## Daphnia magna APZ42_010249 Vitellogenin domain-containing protein [A0A162CXE0]

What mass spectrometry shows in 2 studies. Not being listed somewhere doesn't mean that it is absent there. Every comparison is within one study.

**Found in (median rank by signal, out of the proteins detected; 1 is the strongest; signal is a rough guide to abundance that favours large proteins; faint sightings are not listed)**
whole body: no. 35 of 4400 (1 study)
whole organism: no. 34 of 2300 (1 study)
gut: no. 250 of 5000 (1 study)